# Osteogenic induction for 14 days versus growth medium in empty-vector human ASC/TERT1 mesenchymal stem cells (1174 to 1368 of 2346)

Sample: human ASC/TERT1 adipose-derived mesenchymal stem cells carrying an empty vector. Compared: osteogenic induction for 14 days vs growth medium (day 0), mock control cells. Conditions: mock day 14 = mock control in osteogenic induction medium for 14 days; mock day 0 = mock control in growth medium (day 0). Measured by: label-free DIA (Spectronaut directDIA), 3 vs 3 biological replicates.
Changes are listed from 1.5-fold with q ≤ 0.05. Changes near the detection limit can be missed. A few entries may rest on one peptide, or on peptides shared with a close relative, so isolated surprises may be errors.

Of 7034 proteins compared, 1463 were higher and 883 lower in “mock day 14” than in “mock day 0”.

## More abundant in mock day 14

| Gene | Accession | Name | Fold change | Same direction in |
| --- | --- | --- | --- | --- |
| CYP20A1 | Q6UW02 | Cytochrome P450 20A1 | 2.5× | 3/3 |
| RTN2 | O75298 | Reticulon-2 | 2.5× | 3/3 |
| CTSD | P07339 | Cathepsin D | 2.5× | 3/3 |
| MTCH1 | Q9NZJ7 | Mitochondrial carrier homolog 1 | 2.5× | 3/3 |
| BSN | Q9UPA5 | Protein bassoon | 2.5× | 3/3 |
| CRELD1 | Q96HD1 | Protein disulfide isomerase CRELD1 | 2.5× | 3/3 |
| GNAI3 | P08754 | Guanine nucleotide-binding protein G(i) subunit alpha-3 | 2.5× | 3/3 |
| LNPK | Q9C0E8 | Endoplasmic reticulum junction formation protein lunapark | 2.4× | 3/3 |
| GJA1 | P17302 | Gap junction alpha-1 protein | 2.4× | 3/3 |
| PRODH2 | Q9UF12 | Hydroxyproline dehydrogenase | 2.4× | 3/3 |
| RTN3 | O95197 | Reticulon-3 | 2.4× | 3/3 |
| LCLAT1 | Q6UWP7 | Lysocardiolipin acyltransferase 1 | 2.4× | 3/3 |
| PPT1 | P50897 | Palmitoyl-protein thioesterase 1 | 2.4× | 3/3 |
| BAIAP2L1 | Q9UHR4 | BAR/IMD domain-containing adapter protein 2-like 1 | 2.4× | 3/3 |
| HMGN3 | Q15651 | High mobility group nucleosome-binding domain-containing protein 3 | 2.4× | 3/3 |
| RAB18 | Q9NP72 | Ras-related protein Rab-18 | 2.4× | 3/3 |
| LTBR | P36941 | Tumor necrosis factor receptor superfamily member 3 | 2.4× | 3/3 |
| MSRB3 | Q8IXL7 | Methionine-R-sulfoxide reductase B3 | 2.4× | 3/3 |
| ATP13A1 | Q9HD20 | Endoplasmic reticulum transmembrane helix translocase | 2.4× | 3/3 |
| TIMMDC1 | Q9NPL8 | Complex I assembly factor TIMMDC1, mitochondrial | 2.4× | 3/3 |
| SAMD9L | Q8IVG5 | Sterile alpha motif domain-containing protein 9-like | 2.4× | 3/3 |
| LEMD3 | Q9Y2U8 | Inner nuclear membrane protein Man1 | 2.4× | 3/3 |
| TBCEL | Q5QJ74 | Tubulin-specific chaperone cofactor E-like protein | 2.4× | 3/3 |
| TMEM165 | Q9HC07 | Putative divalent cation/proton antiporter TMEM165 | 2.4× | 3/3 |
| Q6ZTK2 | Q6ZTK2 | Putative uncharacterized protein LOC400499 | 2.4× | 3/3 |
| ATP8B2 | P98198 | Phospholipid-transporting ATPase ID | 2.4× | 3/3 |
| DNAH2 | Q9P225 | Dynein axonemal heavy chain 2 | 2.4× | 3/3 |
| COX6C | P09669 | Cytochrome c oxidase subunit 6C | 2.4× | 3/3 |
| ATP5MG | O75964 | ATP synthase F(0) complex subunit g, mitochondrial | 2.4× | 3/3 |
| SLC44A1 | Q8WWI5 | Choline transporter-like protein 1 | 2.4× | 3/3 |
| ABCD1 | P33897 | ATP-binding cassette sub-family D member 1 | 2.4× | 3/3 |
| ARSB | P15848 | Arylsulfatase B | 2.4× | 3/3 |
| CHPF | Q8IZ52 | Chondroitin sulfate synthase 2 | 2.4× | 3/3 |
| ERMP1 | Q7Z2K6 | Endoplasmic reticulum metallopeptidase 1 | 2.4× | 3/3 |
| SUOX | P51687 | Sulfite oxidase, mitochondrial | 2.4× | 3/3 |
| TIMM17A | Q99595 | Mitochondrial import inner membrane translocase subunit Tim17-A | 2.4× | 3/3 |
| RDH14 | Q9HBH5 | Retinol dehydrogenase 14 | 2.4× | 3/3 |
| ASAH1 | Q13510 | Acid ceramidase | 2.4× | 3/3 |
| REEP5 | Q00765 | Receptor expression-enhancing protein 5 | 2.4× | 3/3 |
| NDUFB6 | O95139 | NADH dehydrogenase [ubiquinone] 1 beta subcomplex subunit 6 | 2.4× | 3/3 |
| SLC27A3 | Q5K4L6 | Long-chain fatty acid transport protein 3 | 2.4× | 3/3 |
| GPR89A/GPR89B | B7ZAQ6 | Golgi pH regulator A | 2.4× | 3/3 |
| WNT5A | P41221 | Protein Wnt-5a | 2.4× | 3/3 |
| YIF1A | O95070 | Protein YIF1A | 2.4× | 3/3 |
| NIBAN1 | Q9BZQ8 | Protein Niban 1 | 2.4× | 3/3 |
| MUL1 | Q969V5 | Mitochondrial ubiquitin ligase activator of NFKB 1 | 2.4× | 3/3 |
| PAWR | Q96IZ0 | PRKC apoptosis WT1 regulator protein | 2.4× | 3/3 |
| IRGQ | Q8WZA9 | Immunity-related GTPase family Q protein | 2.3× | 3/3 |
| YIF1B | Q5BJH7 | Protein YIF1B | 2.3× | 3/3 |
| TGFB1 | P01137 | Transforming growth factor beta-1 proprotein | 2.3× | 3/3 |
| C1GALT1C1 | Q96EU7 | C1GALT1-specific chaperone 1 | 2.3× | 3/3 |
| LEMD2 | Q8NC56 | LEM domain-containing protein 2 | 2.3× | 3/3 |
| COL18A1 | P39060 | Collagen alpha-1(XVIII) chain | 2.3× | 3/3 |
| TSGA10 | Q9BZW7 | Testis-specific gene 10 protein | 2.3× | 3/3 |
| TBC1D20 | Q96BZ9 | TBC1 domain family member 20 | 2.3× | 3/3 |
| MPDU1 | O75352 | Mannose-P-dolichol utilization defect 1 protein | 2.3× | 3/3 |
| SLC25A46 | Q96AG3 | Mitochondrial outer membrane protein SLC25A46 | 2.3× | 3/3 |
| DHODH | Q02127 | Dihydroorotate dehydrogenase (quinone), mitochondrial | 2.3× | 3/3 |
| PRKAG2 | Q9UGJ0 | 5'-AMP-activated protein kinase subunit gamma-2 | 2.3× | 3/3 |
| NTHL1 | P78549 | Endonuclease III-like protein 1 | 2.3× | 3/3 |
| TSC22D3 | Q99576 | TSC22 domain family protein 3 | 2.3× | 3/3 |
| PLEKHA1 | Q9HB21 | Pleckstrin homology domain-containing family A member 1 | 2.3× | 3/3 |
| ATP2B4 | P23634 | Plasma membrane calcium-transporting ATPase 4 | 2.3× | 3/3 |
| DDHD1 | Q8NEL9 | Phospholipase DDHD1 | 2.3× | 3/3 |
| TLCD3A | Q8TBR7 | TLC domain-containing protein 3A | 2.3× | 3/3 |
| CANX | P27824 | Calnexin | 2.3× | 3/3 |
| SPTBN1 | Q01082 | Spectrin beta chain, non-erythrocytic 1 | 2.3× | 3/3 |
| TCEANC2 | Q96MN5 | Transcription elongation factor A N-terminal and central domain-containing protein 2 | 2.3× | 3/3 |
| CD248 | Q9HCU0 | Endosialin | 2.3× | 3/3 |
| SPTAN1 | Q13813 | Spectrin alpha chain, non-erythrocytic 1 | 2.3× | 3/3 |
| EMC6 | Q9BV81 | ER membrane protein complex subunit 6 | 2.3× | 3/3 |
| FADS2 | O95864 | Acyl-CoA 6-desaturase | 2.3× | 3/3 |
| ME3 | Q16798 | NADP-dependent malic enzyme, mitochondrial | 2.3× | 3/3 |
| AGPAT1 | Q99943 | 1-acyl-sn-glycerol-3-phosphate acyltransferase alpha | 2.3× | 3/3 |
| PEX1 | O43933 | Peroxisomal ATPase PEX1 | 2.3× | 3/3 |
| UQCR11 | O14957 | Cytochrome b-c1 complex subunit 10 | 2.3× | 2/2 |
| PIEZO1 | Q92508 | Piezo-type mechanosensitive ion channel component 1 | 2.3× | 3/3 |
| HSPB1 | P04792 | Heat shock protein beta-1 | 2.3× | 3/3 |
| TMEM160 | Q9NX00 | Transmembrane protein 160 | 2.3× | 3/3 |
| MTHFD2L | Q9H903 | Bifunctional methylenetetrahydrofolate dehydrogenase/cyclohydrolase 2, mitochondrial | 2.3× | 3/3 |
| GCLC | P48506 | Glutamate--cysteine ligase catalytic subunit | 2.3× | 3/3 |
| MOSPD2 | Q8NHP6 | Motile sperm domain-containing protein 2 | 2.3× | 3/3 |
| C1GALT1 | Q9NS00 | Glycoprotein-N-acetylgalactosamine 3-beta-galactosyltransferase 1 | 2.3× | 3/3 |
| ALDH3A2 | P51648 | Aldehyde dehydrogenase family 3 member A2 | 2.3× | 3/3 |
| DUT | P33316 | Deoxyuridine 5'-triphosphate nucleotidohydrolase, mitochondrial | 2.3× | 3/3 |
| EIF4EBP2 | Q13542 | Eukaryotic translation initiation factor 4E-binding protein 2 | 2.3× | 3/3 |
| VKORC1 | Q9BQB6 | Vitamin K epoxide reductase complex subunit 1 | 2.3× | 3/3 |
| MBNL2 | Q5VZF2 | Muscleblind-like protein 2 | 2.3× | 3/3 |
| MED19 | A0JLT2 | Mediator of RNA polymerase II transcription subunit 19 | 2.3× | 3/3 |
| TLN2 | Q9Y4G6 | Talin-2 | 2.3× | 3/3 |
| IFRD1 | O00458 | Interferon-related developmental regulator 1 | 2.3× | 3/3 |
| SLC20A1 | Q8WUM9 | Sodium-dependent phosphate transporter 1 | 2.3× | 3/3 |
| NDUFA13 | Q9P0J0 | NADH dehydrogenase [ubiquinone] 1 alpha subcomplex subunit 13 | 2.3× | 3/3 |
| SDSL | Q96GA7 | Serine dehydratase-like | 2.3× | 3/3 |
| RAB3IL1 | Q8TBN0 | Guanine nucleotide exchange factor for Rab-3A | 2.3× | 3/3 |
| TLR1 | Q15399 | Toll-like receptor 1 | 2.2× | 2/2 |
| CSRP2 | Q16527 | Cysteine and glycine-rich protein 2 | 2.2× | 3/3 |
| FAM177A1 | Q8N128 | Protein FAM177A1 | 2.2× | 3/3 |

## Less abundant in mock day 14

| Gene name | Protein id | Description | Fold change | Same direction in |
| --- | --- | --- | --- | --- |
| WDR5 | P61964 | WD repeat-containing protein 5 | 1.7× | 3/3 |
| FNDC3A | Q9Y2H6 | Fibronectin type-III domain-containing protein 3A | 1.7× | 3/3 |
| TIA1 | P31483 | Cytotoxic granule associated RNA binding protein TIA1 | 1.7× | 3/3 |
| NCL | P19338 | Nucleolin | 1.7× | 3/3 |
| NOP14 | P78316 | Nucleolar protein 14 | 1.7× | 3/3 |
| ALKBH5 | Q6P6C2 | RNA demethylase ALKBH5 | 1.7× | 3/3 |
| DDX50 | Q9BQ39 | ATP-dependent RNA helicase DDX50 | 1.7× | 3/3 |
| TEPSIN | Q96N21 | AP-4 complex accessory subunit Tepsin | 1.7× | 3/3 |
| TCF4 | P15884 | Transcription factor 4 | 1.7× | 3/3 |
| PDK1 | Q15118 | [Pyruvate dehydrogenase (acetyl-transferring)] kinase isozyme 1, mitochondrial | 1.7× | 3/3 |
| BCL9L | Q86UU0 | B-cell CLL/lymphoma 9-like protein | 1.7× | 3/3 |
| IKBKG | Q9Y6K9 | NF-kappa-B essential modulator | 1.7× | 3/3 |
| TOX4 | O94842 | TOX high mobility group box family member 4 | 1.7× | 3/3 |
| LDHA | P00338 | L-lactate dehydrogenase A chain | 1.7× | 3/3 |
| TBC1D5 | Q92609 | TBC1 domain family member 5 | 1.7× | 3/3 |
| ENO1 | P06733 | Alpha-enolase | 1.7× | 3/3 |
| WDR43 | Q15061 | WD repeat-containing protein 43 | 1.7× | 3/3 |
| LARP4B | Q92615 | La-related protein 4B | 1.7× | 3/3 |
| DPY30 | Q9C005 | Protein dpy-30 homolog | 1.7× | 3/3 |
| RP9 | Q8TA86 | Retinitis pigmentosa 9 protein | 1.7× | 3/3 |
| UTP6 | Q9NYH9 | U3 small nucleolar RNA-associated protein 6 homolog | 1.7× | 3/3 |
| CNOT7 | Q9UIV1 | CCR4-NOT transcription complex subunit 7 | 1.7× | 3/3 |
| DPH5 | Q9H2P9 | Diphthine methyl ester synthase | 1.7× | 3/3 |
| CLN5 | O75503 | Bis(monoacylglycero)phosphate synthase CLN5 | 1.7× | 3/3 |
| MRI1 | Q9BV20 | Methylthioribose-1-phosphate isomerase | 1.7× | 3/3 |
| FXR1 | P51114 | RNA-binding protein FXR1 | 1.7× | 3/3 |
| HPRT1 | P00492 | Hypoxanthine-guanine phosphoribosyltransferase | 1.7× | 3/3 |
| MAGI2 | Q86UL8 | Membrane-associated guanylate kinase, WW and PDZ domain-containing protein 2 | 1.7× | 3/3 |
| GALE | Q14376 | UDP-glucose 4-epimerase | 1.7× | 3/3 |
| NCAPH | Q15003 | Condensin complex subunit 2 | 1.7× | 3/3 |
| MTMR14 | Q8NCE2 | Phosphatidylinositol-3,5-bisphosphate 3-phosphatase MTMR14 | 1.7× | 3/3 |
| MRPL3 | P09001 | Large ribosomal subunit protein uL3m | 1.7× | 3/3 |
| UBE2O | Q9C0C9 | (E3-independent) E2 ubiquitin-conjugating enzyme | 1.7× | 3/3 |
| SNRNP27 | Q8WVK2 | U4/U6.U5 small nuclear ribonucleoprotein 27 kDa protein | 1.7× | 3/3 |
| LXN | Q9BS40 | Latexin | 1.7× | 3/3 |
| THOP1 | P52888 | Thimet oligopeptidase | 1.7× | 3/3 |
| CDK2AP1 | O14519 | Cyclin-dependent kinase 2-associated protein 1 | 1.7× | 3/3 |
| POLR1H | Q9P1U0 | DNA-directed RNA polymerase I subunit RPA12 | 1.7× | 3/3 |
| RB1CC1 | Q8TDY2 | RB1-inducible coiled-coil protein 1 | 1.7× | 3/3 |
| PRPS2 | P11908 | Ribose-phosphate pyrophosphokinase 2 | 1.7× | 3/3 |
| EBF3 | Q9H4W6 | Transcription factor COE3 | 1.7× | 3/3 |
| CCDC188 | H7C350 | Coiled-coil domain-containing protein 188 | 1.7× | 3/3 |
| PHC3 | Q8NDX5 | Polyhomeotic-like protein 3 | 1.7× | 3/3 |
| SORD | Q00796 | Sorbitol dehydrogenase | 1.7× | 3/3 |
| PES1 | O00541 | Pescadillo homolog | 1.7× | 3/3 |
| PDAP1 | Q13442 | 28 kDa heat- and acid-stable phosphoprotein | 1.7× | 3/3 |
| OARD1 | Q9Y530 | ADP-ribose glycohydrolase OARD1 | 1.7× | 3/3 |
| PGPEP1 | Q9NXJ5 | Pyroglutamyl-peptidase 1 | 1.7× | 3/3 |
| MRPL18 | Q9H0U6 | Large ribosomal subunit protein uL18m | 1.7× | 2/2 |
| WDR74 | Q6RFH5 | WD repeat-containing protein 74 | 1.7× | 3/3 |
| NXT2/NXT1 | Q9NPJ8 | NTF2-related export protein 2 | 1.7× | 3/3 |
| ESF1 | Q9H501 | ESF1 homolog | 1.7× | 3/3 |
| GADD45GIP1 | Q8TAE8 | Large ribosomal subunit protein mL64 | 1.7× | 3/3 |
| EIF2D | P41214 | Eukaryotic translation initiation factor 2D | 1.7× | 3/3 |
| CFAP36 | Q96G28 | Cilia- and flagella-associated protein 36 | 1.7× | 3/3 |
| UST | Q9Y2C2 | Uronyl 2-sulfotransferase | 1.7× | 3/3 |
| BARGIN/SH3BP1 | Q6ZT62 | Bargin | 1.7× | 3/3 |
| EP300 | Q09472 | Histone acetyltransferase p300 | 1.7× | 3/3 |
| SMS | P52788 | Spermine synthase | 1.7× | 3/3 |
| HVCN1 | Q96D96 | Voltage-gated hydrogen channel 1 | 1.7× | 3/3 |
| PNISR | Q8TF01 | Arginine/serine-rich protein PNISR | 1.7× | 3/3 |
| CAMK1 | Q14012 | Calcium/calmodulin-dependent protein kinase type 1 | 1.7× | 3/3 |
| TRMT1L | Q7Z2T5 | tRNA (guanine(27)-N(2))-dimethyltransferase | 1.7× | 3/3 |
| LGALS3BP | Q08380 | Galectin-3-binding protein | 1.7× | 3/3 |
| LYPLA1 | O75608 | Acyl-protein thioesterase 1 | 1.7× | 3/3 |
| TRMT10A | Q8TBZ6 | tRNA methyltransferase 10 homolog A | 1.7× | 3/3 |
| NAA20 | P61599 | N-alpha-acetyltransferase 20 | 1.7× | 3/3 |
| ANKRD28 | O15084 | Serine/threonine-protein phosphatase 6 regulatory ankyrin repeat subunit A | 1.7× | 3/3 |
| WDR12 | Q9GZL7 | Ribosome biogenesis protein WDR12 | 1.7× | 3/3 |
| MFAP1 | P55081 | Microfibrillar-associated protein 1 | 1.7× | 3/3 |
| RPF2 | Q9H7B2 | Ribosome production factor 2 homolog | 1.7× | 3/3 |
| OTUD6B | Q8N6M0 | Deubiquitinase OTUD6B | 1.7× | 3/3 |
| FDXR | P22570 | NADPH:adrenodoxin oxidoreductase, mitochondrial | 1.7× | 3/3 |
| UTP15 | Q8TED0 | U3 small nucleolar RNA-associated protein 15 homolog | 1.7× | 3/3 |
| DAZAP1 | Q96EP5 | DAZ-associated protein 1 | 1.7× | 3/3 |
| DOCK7 | Q96N67 | Dedicator of cytokinesis protein 7 | 1.7× | 3/3 |
| ZBTB38 | Q8NAP3 | Zinc finger and BTB domain-containing protein 38 | 1.7× | 2/2 |
| PQBP1 | O60828 | Polyglutamine-binding protein 1 | 1.7× | 3/3 |
| NUP98 | P52948 | Nuclear pore complex protein Nup98-Nup96 | 1.7× | 3/3 |
| ACTMAP | Q5BKX5 | Actin maturation protease | 1.7× | 3/3 |
| SSBP1 | Q04837 | Single-stranded DNA-binding protein, mitochondrial | 1.7× | 3/3 |
| NIP7 | Q9Y221 | 60S ribosome subunit biogenesis protein NIP7 homolog | 1.7× | 3/3 |
| WDR3 | Q9UNX4 | WD repeat-containing protein 3 | 1.7× | 3/3 |
| ZCCHC8 | Q6NZY4 | Zinc finger CCHC domain-containing protein 8 | 1.7× | 3/3 |
| GTPBP3 | Q969Y2 | 5-taurinomethyluridine-[tRNA] synthase subunit GTPB3, mitochondrial | 1.7× | 2/2 |
| HSP90AA1 | P07900 | Heat shock protein HSP 90-alpha | 1.7× | 3/3 |
| WDR54 | Q9H977 | WD repeat-containing protein 54 | 1.7× | 3/3 |
| THRAP3 | Q9Y2W1 | Thyroid hormone receptor-associated protein 3 | 1.7× | 3/3 |
| MEIS1/MEIS2 | O00470 | Homeobox protein Meis1 | 1.7× | 3/3 |
| TRDMT1 | O14717 | tRNA (cytosine(38)-C(5))-methyltransferase | 1.7× | 3/3 |
| CEP170 | Q5SW79 | Centrosomal protein of 170 kDa | 1.7× | 3/3 |
| RHBDF2 | Q6PJF5 | Inactive rhomboid protein 2 | 1.7× | 3/3 |
| TBCA | O75347 | Tubulin-specific chaperone A | 1.7× | 3/3 |
| FIP1L1 | Q6UN15 | Pre-mRNA 3'-end-processing factor FIP1 | 1.7× | 3/3 |
| SRSF7 | Q16629 | Serine/arginine-rich splicing factor 7 | 1.7× | 3/3 |
| MRPL28 | Q13084 | Large ribosomal subunit protein bL28m | 1.7× | 3/3 |
| KIAA0319L | Q8IZA0 | Dyslexia-associated protein KIAA0319-like protein | 1.7× | 3/3 |